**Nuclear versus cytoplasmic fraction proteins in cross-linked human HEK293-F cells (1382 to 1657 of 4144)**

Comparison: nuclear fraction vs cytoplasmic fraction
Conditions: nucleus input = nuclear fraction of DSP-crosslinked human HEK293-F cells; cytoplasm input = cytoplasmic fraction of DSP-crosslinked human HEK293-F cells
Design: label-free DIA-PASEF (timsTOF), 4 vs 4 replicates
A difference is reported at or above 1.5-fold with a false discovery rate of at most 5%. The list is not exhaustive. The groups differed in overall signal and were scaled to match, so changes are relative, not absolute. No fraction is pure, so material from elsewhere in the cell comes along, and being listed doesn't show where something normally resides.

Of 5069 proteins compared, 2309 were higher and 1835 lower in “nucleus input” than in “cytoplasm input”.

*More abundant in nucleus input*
gene	factor	consistent_replicates
DKC1	10-fold	4/4
CWC15	10-fold	4/4
SPEN	10-fold	4/4
GOLGB1	10-fold	4/4
THOC5	10-fold	4/4
KDM1B	10-fold	4/4
VDAC1	10-fold	4/4
RNF20	10-fold	4/4
TAF9B	9.9-fold	4/4
ISY1	9.9-fold	4/4
CHAMP1	9.9-fold	4/4
CDK11B	9.8-fold	4/4
BAZ1A	9.8-fold	4/4
XPC	9.8-fold	4/4
NBN	9.7-fold	4/4
ZNF593	9.7-fold	4/4
THOC7	9.6-fold	4/4
NOC4L	9.6-fold	4/4
NIFK	9.5-fold	4/4
ARID3B	9.5-fold	4/4
DDX24	9.5-fold	4/4
CRNKL1	9.4-fold	4/4
INTS11	9.4-fold	4/4
JUN	9.4-fold	4/4
RNF40	9.4-fold	4/4
DDX52	9.4-fold	4/4
ZBTB21	9.4-fold	4/4
NUP54	9.4-fold	4/4
KDM5A	9.4-fold	4/4
WDR3	9.3-fold	4/4
INTS1	9.3-fold	4/4
RBBP5	9.3-fold	4/4
RMDN3	9.2-fold	4/4
U2AF1	9.2-fold	4/4
SUMO1	9.2-fold	4/4
SFSWAP	9.2-fold	4/4
DDX46	9.2-fold	4/4
SRRT	9.2-fold	4/4
SIN3A	9-fold	4/4
NUDT16L1	9-fold	4/4
ZC3H4	9-fold	4/4
NXF1	9-fold	4/4
BPTF	9-fold	4/4
LUC7L3	9-fold	4/4
NUP50	8.9-fold	4/4
CTBP2	8.9-fold	4/4
BCAS2	8.9-fold	4/4
NOL7	8.9-fold	4/4
NUP58	8.8-fold	4/4
MTCH1	8.8-fold	4/4
VDAC3	8.8-fold	4/4
KRT8	8.8-fold	4/4
USP39	8.8-fold	4/4
NUP155	8.8-fold	4/4
MYBBP1A	8.8-fold	4/4
NUP88	8.8-fold	4/4
DDX47	8.8-fold	4/4
GTF3C3	8.7-fold	4/4
FUBP3	8.7-fold	4/4
CDC40	8.7-fold	4/4
NOP16	8.7-fold	4/4
CHD8	8.6-fold	4/4
INO80C	8.6-fold	4/4
INTS2	8.6-fold	4/4
CTNNBL1	8.6-fold	4/4
HNRNPLL	8.6-fold	4/4
XRN2	8.6-fold	4/4
H1-10	8.6-fold	4/4
CBX5	8.5-fold	4/4
HDAC3	8.5-fold	4/4
XAB2	8.5-fold	4/4
SUPT3H	8.5-fold	4/4
SNRPF	8.4-fold	4/4
SNRPG	8.4-fold	4/4
MGST3	8.4-fold	4/4
SNRPB2	8.4-fold	4/4
MED15	8.4-fold	4/4
GTF2I	8.4-fold	4/4
TP53BP1	8.3-fold	4/4
ESRP2	8.3-fold	4/4
HNRNPUL1	8.3-fold	4/4
HCFC1	8.3-fold	4/4
SATB1	8.3-fold	4/4
NCAPH2	8.3-fold	4/4
ZC3HC1	8.3-fold	4/4
NIP7	8.3-fold	4/4
PAK1IP1	8.2-fold	4/4
ZNF768	8.2-fold	4/4
CDK12	8.2-fold	4/4
COX6B1	8.2-fold	4/4
UHRF1	8.2-fold	4/4
TXNL4A	8.2-fold	4/4

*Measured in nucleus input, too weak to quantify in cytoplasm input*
gene	replicates_detected
SS18	4/4
ZNF121	4/4
SPTY2D1	4/4
RGPD8	4/4
BRPF3	4/4
TAF1	4/4
PCBP4	4/4
B3GALT6	4/4
NKAPD1	4/4
FCF1	4/4
CCDC9	4/4
CIR1	4/4
DUSP11	4/4
ZDHHC5	4/4
LSAMP	4/4
CWF19L2	4/4
MSL1	4/4
JMJD1C	4/4
ZNF516	4/4
ATF3	4/4
CABIN1	4/4
ZNF468	4/4
MSX2	4/4
RAD54B	4/4
FUT8	4/4
MIDEAS	4/4
SNRNP35	4/4
GOLM2	4/4
MSANTD4	4/4
EXTL2	4/4
ATAD3B	4/4
ITPR1	4/4
MSANTD7	4/4
ARVCF	4/4
ZNF385A	4/4
ZNF444	4/4
HOXA10	4/4
MAN1B1	4/4
USP36	4/4
RUNX1	4/4
TCF3	4/4
USF2	4/4
CCDC59	4/4
SENP5	4/4
SLC35E1	4/4
NEFM	4/4
PCGF2	4/4
B4GALT7	4/4
TTC14	4/4
KMT2B	4/4
RBM19	4/4
BCL7A	4/4
KIF18B	4/4
DLG5	4/4
MTX3	4/4
TBL1X	4/4
TENT4B	4/4
INO80B	4/4
MED18	4/4
CCDC71	4/4
SCMH1	4/4
RSBN1L	4/4
MED13L	4/4
RBL1	4/4
ZHX1	4/4
RRP36	4/4
ICE1	4/4
BBX	4/4
KANSL1	4/4
SETD1B	4/4
PHF19	4/4
CCDC174	4/4
KANSL2	4/4
PLEKHG3	4/4
KLF4	4/4
PRDM16	4/4
INTS6L	4/4
PHF20L1	4/4
TRIOBP	4/4
LCOR	4/4
SETX	4/4
ZEB2	4/4
CEBPB	4/4
ZNF446	4/4
XPR1	4/4
TINF2	4/4
ZNF668	4/4
GATAD1	4/4
ZMYND11	4/4
MLLT10	4/4
ZNF217	4/4
CASZ1	4/4

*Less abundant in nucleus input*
symbol	factor	consistent_replicates
ATG4B	5.7-fold	3/3
FH	5.7-fold	4/4
TACO1	5.7-fold	4/4
SNX6	5.6-fold	4/4
USP14	5.6-fold	4/4
CSTB	5.6-fold	4/4
TSFM	5.6-fold	3/3
HEBP1	5.6-fold	4/4
IARS2	5.5-fold	4/4
RCN1	5.5-fold	4/4
NUBP2	5.5-fold	4/4
PKN1	5.5-fold	4/4
MTAP	5.5-fold	4/4
HSP90B1	5.5-fold	4/4
UCK2	5.5-fold	4/4
MSTO1	5.4-fold	2/2
UBA2	5.4-fold	4/4
DHPS	5.4-fold	2/2
RAB1A	5.4-fold	4/4
OSBPL1A	5.4-fold	2/2
GET3	5.4-fold	4/4
EIF4A2	5.3-fold	4/4
ARF5	5.3-fold	4/4
PLCG1	5.3-fold	4/4
FARSA	5.3-fold	4/4
PRDX3	5.3-fold	4/4
UBE2N	5.3-fold	4/4
ACLY	5.3-fold	4/4
DDAH2	5.3-fold	4/4
MYG1	5.2-fold	4/4
NSFL1C	5.2-fold	4/4
CANX	5.2-fold	4/4
LYPLAL1	5.2-fold	4/4
GNPDA1	5.2-fold	4/4
DPM1	5.2-fold	4/4
BZW2	5.2-fold	4/4
SUGT1	5.1-fold	4/4
CMBL	5.1-fold	4/4
ADPRS	5.1-fold	4/4
ISOC1	5.1-fold	4/4
EIF2B5	5.1-fold	2/2
HMBS	5.1-fold	4/4
PYGB	5.1-fold	4/4
DRG2	5.1-fold	4/4
POFUT1	5.1-fold	3/3
SHMT1	5.1-fold	4/4
PPA2	5-fold	4/4
DPYSL2	5-fold	4/4
SNX12	5-fold	2/2
PPP2R2A	5-fold	4/4
CACYBP	5-fold	4/4
SGTA	5-fold	4/4
ABCF3	5-fold	2/2
NOB1	5-fold	4/4
AK2	5-fold	4/4
SELENOF	4.9-fold	4/4
TXNDC5	4.9-fold	4/4
SETD3	4.9-fold	3/3
IDE	4.9-fold	4/4
NAP1L1	4.9-fold	4/4
ASNS	4.9-fold	4/4
RAB1B	4.9-fold	4/4
USP5	4.9-fold	4/4
NCDN	4.9-fold	4/4
TOMM34	4.9-fold	4/4
PSMG3	4.9-fold	4/4
IFT27	4.8-fold	4/4
PMPCA	4.8-fold	4/4
B2M	4.8-fold	3/3
ARL3	4.8-fold	4/4
DUSP3	4.8-fold	4/4
BTF3L4	4.8-fold	4/4
PITRM1	4.7-fold	3/3
CIAPIN1	4.7-fold	4/4
LRRC58	4.7-fold	2/2
STIP1	4.7-fold	4/4
TBCE	4.7-fold	4/4
NGLY1	4.7-fold	2/2
ATG7	4.7-fold	2/2
CFAP298-TCP10L	4.7-fold	3/3
PNP	4.7-fold	4/4
PPIF	4.7-fold	4/4
UBR4	4.7-fold	4/4
TBCB	4.7-fold	4/4
GFPT1	4.7-fold	4/4
NT5DC2	4.7-fold	4/4
RAB4A	4.7-fold	4/4
NHLRC2	4.6-fold	2/2
SPTLC2	4.6-fold	2/2
PRXL2A	4.6-fold	2/2
PDAP1	4.6-fold	4/4
TRAPPC3	4.6-fold	4/4